# Escherichia coli dsdX D-serine transporter DsdX

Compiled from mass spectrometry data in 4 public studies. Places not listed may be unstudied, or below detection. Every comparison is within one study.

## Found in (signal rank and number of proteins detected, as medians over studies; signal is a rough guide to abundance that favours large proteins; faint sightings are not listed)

cultured cells [rank 1300 of 2200 (3 studies, 990 to 1400)]

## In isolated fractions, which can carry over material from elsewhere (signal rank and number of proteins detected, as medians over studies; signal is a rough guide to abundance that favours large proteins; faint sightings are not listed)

cultured cells, membrane vesicles, gradient fraction 4 [rank 270 of 2000 (1 study)]
cultured cells, membrane vesicles, gradient fraction 5 [rank 310 of 2000 (1 study)]
cultured cells, membrane vesicles, gradient fraction 3 [rank 300 of 1600 (1 study)]
cultured cells, membrane vesicles, gradient fraction 2 [rank 210 of 760 (1 study)]
cultured cells, membrane vesicles, gradient fraction 6 [rank 360 of 2000 (1 study)]
cultured cells, membranes [rank 460 of 2000 (1 study)]
cultured cells, membrane vesicles, gradient fraction 7 [rank 490 of 2000 (1 study)]
cultured cells, membrane vesicles, gradient fraction 11 [rank 490 of 1900 (1 study)]
cultured cells, membrane vesicles, gradient fraction 8 [rank 580 of 2000 (1 study)]

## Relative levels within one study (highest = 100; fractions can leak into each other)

fractions of cultured cells: membrane vesicles, gradient fraction 4 100, membrane vesicles, gradient fraction 5 78, membrane vesicles, gradient fraction 3 78, membrane vesicles, gradient fraction 6 61, down to membrane vesicles 28

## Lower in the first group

Escherichia coli ATCC 25922 cells grown in LB to early stationary phase; corramycin (0.125x MIC) vs DMSO: 1.7x (n=4)